Title: nuoE (Respiratory-chain NADH dehydrogenase I, 24 kDa subunit), Bordetella pertussis

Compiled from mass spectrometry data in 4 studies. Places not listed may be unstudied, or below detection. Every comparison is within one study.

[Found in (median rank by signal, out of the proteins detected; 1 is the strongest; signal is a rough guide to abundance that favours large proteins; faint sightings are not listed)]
cultured cells; no. 490 of 1500 (4 studies, 380 to 620)

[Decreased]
iron-depleted vs iron-replete medium, wild type [Bordetella pertussis Tohama I cultured in Steiner-Scholte medium]: quantified only in WT iron-replete (n=4)
iron-depleted vs iron-replete medium, hfq mutant [Bordetella pertussis Tohama I cultured in Steiner-Scholte medium]: quantified only in hfq mutant iron-replete (n=4)
JN1 rplN 5'-UTR mutant vs wild type [TCA-precipitated culture supernatant of Bordetella pertussis Tohama I grown in Stainer-Scholte medium]: 1.6-fold (n=3)